## SAOUHSC_02298 RNA polymerase sigma factor, Staphylococcus aureus [Q2FWJ4]

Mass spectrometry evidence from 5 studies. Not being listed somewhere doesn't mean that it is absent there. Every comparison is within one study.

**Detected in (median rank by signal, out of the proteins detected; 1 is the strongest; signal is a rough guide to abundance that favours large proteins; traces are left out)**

• cultured cells | rank 1000 of 1500 (3 studies, 920 to 1100)

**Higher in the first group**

• sorafenib-resistant isolate (1st) vs wild type [Staphylococcus aureus NCTC 8325 cells grown in B medium]: 1.9x (n=4)
• sorafenib-resistant isolate (2nd) vs wild type [Staphylococcus aureus NCTC 8325 cells grown in B medium]: 1.9x (n=4)

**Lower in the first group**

• monensin-resistant mutant 2 vs susceptible parent strain [Staphylococcus aureus USA300 JE2 strains grown in Mueller-Hinton broth]: 1.7x (n=2)
• monensin-resistant mutant 4 vs susceptible parent strain [Staphylococcus aureus USA300 JE2 strains grown in Mueller-Hinton broth]: 9.6x (n=2)